== ATP binding cassette subfamily C member 4 (ABCC4) in Canis lupus [F1PNA2] ==

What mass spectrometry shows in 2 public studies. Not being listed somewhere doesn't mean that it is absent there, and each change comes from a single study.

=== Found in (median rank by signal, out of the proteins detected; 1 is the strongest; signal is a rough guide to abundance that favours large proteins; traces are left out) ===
- endothelial colony-forming cells [no. 3800 of 7200 (1 study)]

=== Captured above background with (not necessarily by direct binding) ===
- anti-GFP pull-downs from MDCK-C7 cells expressing tagged human claudins or GFP; claudin 15 pull-down vs GFP alone: 2.3x (n=4)
- anti-GFP pull-downs from MDCK-C7 cells expressing tagged human claudins or GFP; claudin 18.1 pull-down vs GFP alone: 2.1x (n=4)
- anti-GFP pull-downs from MDCK-C7 cells expressing tagged human claudins or GFP; claudin 18.2 pull-down vs GFP alone: 2.1x (n=4)